**PF3D7_0111300 (P-loop containing nucleoside triphosphate hydrolase, putative) in Plasmodium falciparum [Q8I233]**

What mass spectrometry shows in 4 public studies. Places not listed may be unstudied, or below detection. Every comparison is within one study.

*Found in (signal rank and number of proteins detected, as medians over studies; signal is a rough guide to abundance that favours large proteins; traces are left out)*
- stage V gametocytes  no. 1500 of 2300 (1 study)
- gametocytes  no. 2300 of 4300 (1 study)
- cultured cells  no. 2300 of 3900 (2 studies, 2200 to 2400)
- asexual blood stage (Plasmodium falciparum with Homo sapiens)  no. 4000 of 5900 (1 study)

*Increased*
- GD1 knockout vs wild type, day 3 [Plasmodium falciparum gametocytes in cultured human red blood cells]: 1.6-fold (n=5)

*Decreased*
- GID2 knockout vs wild type [Plasmodium falciparum parasites in cultured human red blood cells, whole cell lysate]: 1.9-fold (n=5)
- DPL deletion vs wild type, day 6 [Plasmodium falciparum IGP2 gametocytes in cultured human red blood cells]: 2-fold (n=4)
- DPL deletion vs wild type, day 9 [Plasmodium falciparum IGP2 gametocytes in cultured human red blood cells]: 2.7-fold (n=4)
- DPL deletion vs wild type, day 12 [Plasmodium falciparum IGP2 gametocytes in cultured human red blood cells]: 3.2-fold (n=4)